**Sus scrofa EIF3M – Eukaryotic translation initiation factor 3 subunit M**

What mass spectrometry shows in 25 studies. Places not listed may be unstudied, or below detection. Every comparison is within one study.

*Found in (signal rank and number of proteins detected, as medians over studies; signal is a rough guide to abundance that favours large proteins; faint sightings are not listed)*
- oocytes | #310 of 1700 (1 study)
- ileum | #640 of 3300 (1 study)
- pancreatic ductal organoids | #1000 of 8300 (1 study)
- IPEC-J2 cells (Sus scrofa with Salmonella enterica) | #520 of 2100 (1 study)
- IPEC-J2 cells | #550 of 2000 (1 study)
- duodenum | #800 of 3500 (1 study)
- peripheral blood mononuclear cells | #750 of 2800 (1 study)
- artery | #680 of 2100 (1 study)
- proximal colon | #940 of 3500 (1 study)
- anterior pituitary cells | #1300 of 6400 (1 study)
- cecum | #1000 of 3500 (1 study)
- distal colon | #990 of 3200 (1 study)
- breast | #820 of 2200 (1 study)
- pituitary gland | #1500 of 6400 (1 study)
- jejunum (Sus scrofa domesticus with Porcine epidemic diarrhea virus) | #690 of 1300 (1 study)
- left atrium | #1500 of 5200 (1 study)
- kidney | #1200 of 3300 (1 study)
- pancreas | #1700 of 6500 (2 studies, 1500 to 1900)
- stomach fundus | #1100 of 2400 (1 study)
- right atrium | #1600 of 5200 (1 study)
- jejunum | #820 of 1300 (1 study)
- lung | #1900 of 6100 (1 study)
- liver | #1800 of 5600 (1 study)
- stomach pylorus | #1400 of 3000 (1 study)
- airway leukocytes | #1300 of 2400 (1 study)
- lung lower lobe | #1600 of 3200 (1 study)
- granulosa cells | #1900 of 4300 (1 study)
- lung upper lobe | #1600 of 2900 (1 study)
- right ventricle | #2200 of 5000 (1 study)
- endometrium | #2300 of 5100 (1 study)
- jejunum | #2000 of 3500 (1 study)
- skeletal muscle | #1900 of 3000 (1 study)
- longissimus dorsi muscle | #2700 of 5100 (1 study)
- heart left ventricle | #2300 of 3500 (1 study)
- left ventricle | #2700 of 5000 (1 study)
- cerebral cortex | #2800 of 4600 (1 study)
- lung | #2900 of 4600 (1 study)
- caudate nucleus | #3100 of 5100 (1 study)

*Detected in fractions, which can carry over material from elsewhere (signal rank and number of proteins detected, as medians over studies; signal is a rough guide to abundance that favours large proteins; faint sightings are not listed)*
- breast, decellularized extracellular matrix | #350 of 1300 (1 study)
- liver, microsomes | #460 of 1600 (1 study)
- artery, decellularized extracellular matrix | #720 of 2400 (1 study)